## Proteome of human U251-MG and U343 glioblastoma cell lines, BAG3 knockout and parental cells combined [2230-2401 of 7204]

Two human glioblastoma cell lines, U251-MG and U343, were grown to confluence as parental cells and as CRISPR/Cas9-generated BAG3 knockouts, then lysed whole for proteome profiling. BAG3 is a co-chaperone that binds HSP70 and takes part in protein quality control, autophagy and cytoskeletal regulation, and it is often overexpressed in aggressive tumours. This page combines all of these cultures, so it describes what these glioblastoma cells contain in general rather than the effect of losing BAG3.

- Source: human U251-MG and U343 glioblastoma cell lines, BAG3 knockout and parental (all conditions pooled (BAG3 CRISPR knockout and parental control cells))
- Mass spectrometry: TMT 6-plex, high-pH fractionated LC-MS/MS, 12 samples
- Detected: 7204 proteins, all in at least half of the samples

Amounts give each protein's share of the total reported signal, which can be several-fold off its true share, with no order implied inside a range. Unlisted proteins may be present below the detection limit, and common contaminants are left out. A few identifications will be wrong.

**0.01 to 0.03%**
- ABHD11 [Q8NFV4]
- ACP1 [P24666]
- ADI1 [Q9BV57]
- ADPGK [Q9BRR6]
- AKAP8L [Q9ULX6]
- APPL1 [Q9UKG1]
- ARFIP1 [P53367]
- ARHGAP18 [Q8N392]
- ARL1 [P40616]
- ARMC8 [Q8IUR7]
- ATAD3A [Q9NVI7]
- ATP6V0A1 [Q93050]
- BOLA2 [Q9H3K6]
- CAPZA2 [P47755]
- CARMIL1 [Q5VZK9]
- CBR3 [O75828]
- CCDC51 [Q96ER9]
- CD47 [Q08722]
- CDK4 [P11802]
- CENPE [Q02224]
- CFAP20 [Q9Y6A4]
- CFDP1 [Q9UEE9]
- CHP1 [Q99653]
- CHUK [O15111]
- CNOT10 [Q9H9A5]
- COG5 [Q9UP83]
- COL6A2 [P12110]
- CSNK2B [P67870]
- CSTF2 [P33240]
- CXCL14 [O95715]
- DCAF8 [Q5TAQ9]
- DHX57 [Q6P158]
- DHX8 [Q14562]
- DIAPH2 [O60879]
- DUS2 [Q9NX74]
- EARS2 [Q5JPH6]
- ECE1 [P42892]
- EEF2K [O00418]
- EIF2B5 [Q13144]
- ENOPH1 [Q9UHY7]
- EP400 [Q96L91]
- EXOC7 [Q9UPT5]
- EXOSC5 [Q9NQT4]
- FAHD1 [Q6P587]
- FAM91A1 [Q658Y4]
- FAM98A [Q8NCA5]
- FDX1 [P10109]
- FHL3 [Q13643]
- FLAD1 [Q8NFF5]
- FNBP1 [Q96RU3]
- GFUS [Q13630]
- GID8 [Q9NWU2]
- GOLIM4 [O00461]
- H1-4 [P10412]
- HACD2 [Q6Y1H2]
- HAGH [Q16775]
- HDGFL2 [Q7Z4V5]
- HERC2 [O95714]
- HIBADH [P31937]
- IDI1 [Q13907]
- IKBKB [O14920]
- INCENP [Q9NQS7]
- INTS1 [Q8N201]
- INTS13 [Q9NVM9]
- KIF21A [Q7Z4S6]
- LAMP1 [P11279]
- LANCL2 [Q9NS86]
- MAN1A2 [O60476]
- MECP2 [P51608]
- MFAP1 [P55081]
- MORF4L1 [Q9UBU8]
- MRPL13 [Q9BYD1]
- MRPS26 [Q9BYN8]
- MRTFB [Q9ULH7]
- MVD [P53602]
- NBEA [Q8NFP9]
- NBN [O60934]
- NCOA5 [Q9HCD5]
- NDUFA12 [Q9UI09]
- NDUFB6 [O95139]
- NEDD1 [Q8NHV4]
- NF1 [P21359]
- NIPSNAP3A [Q9UFN0]
- NOC3L [Q8WTT2]
- NOC4L [Q9BVI4]
- NOL9 [Q5SY16]
- NOP53 [Q9NZM5]
- NT5DC2 [Q9H857]
- OSBPL8 [Q9BZF1]
- OSBPL9 [Q96SU4]
- OXA1L [Q15070]
- PABPN1 [Q86U42]
- PACS1 [Q6VY07]
- PAIP1 [Q9H074]
- PALS1 [Q8N3R9]
- PAPSS2 [O95340]
- PDE12 [Q6L8Q7]
- PIGS [Q96S52]
- PKD2 [Q13563]
- PLS1 [Q14651]
- PPAN [Q9NQ55]
- PPM1F [P49593]
- PPP1CB [P62140]
- PPP1R12C [Q9BZL4]
- PPP6C [O00743]
- PRPF39 [Q86UA1]
- PSD3 [Q9NYI0]
- PSMB8 [P28062]
- PSMG1 [O95456]
- PTGR1 [Q14914]
- PTPN12 [Q05209]
- PUS1 [Q9Y606]
- PWP1 [Q13610]
- RABGGTA [Q92696]
- RACGAP1 [Q9H0H5]
- RALGAPB [Q86X10]
- RASAL2 [Q9UJF2]
- RBBP7 [Q16576]
- RBM12B [Q8IXT5]
- RBM8A [Q9Y5S9]
- RDH11 [Q8TC12]
- RNF214 [Q8ND24]
- RPL27A [P46776]
- RPS26/RPS26P11 [P62854]
- SAAL1 [Q96ER3]
- SAMD9 [Q5K651]
- SCAF11 [Q99590]
- SCAMP1 [O15126]
- SEC24B [O95487]
- SEC62 [Q99442]
- SEL1L [Q9UBV2]
- SEPTIN8 [Q92599]
- SERPINB8 [P50452]
- SETDB1 [Q15047]
- SH3BGRL3 [Q9H299]
- SLC25A22 [Q9H936]
- SLC2A1 [P11166]
- SLC4A7 [Q9Y6M7]
- SLC7A5 [Q01650]
- SMAP1 [Q8IYB5]
- SMARCE1 [Q969G3]
- SMG1 [Q96Q15]
- SNRPD3 [P62318]
- SOAT1 [P35610]
- SPTLC2 [O15270]
- SRSF5 [Q13243]
- STK10 [O94804]
- STRN [O43815]
- TACC3 [Q9Y6A5]
- TAOK1 [Q7L7X3]
- TCF25 [Q9BQ70]
- TEX264 [Q9Y6I9]
- THOC5 [Q13769]
- THYN1 [Q9P016]
- TIAL1 [Q01085]
- TMED4 [Q7Z7H5]
- TMX1 [Q9H3N1]
- TNC [P24821]
- TOMM5 [Q8N4H5]
- TTC19 [Q6DKK2]
- TUBA1C [Q9BQE3]
- TXNDC9 [O14530]
- UFD1 [Q92890]
- UGT1A7/UGT1A8/UGT1A10/… [Q9HAW7]
- UTP18 [Q9Y5J1]
- VAMP7 [P51809]
- VPS18 [Q9P253]
- VPS26B [Q4G0F5]
- VTA1 [Q9NP79]
- WDR33 [Q9C0J8]
- WTAP [Q15007]
- ZC3H14 [Q6PJT7]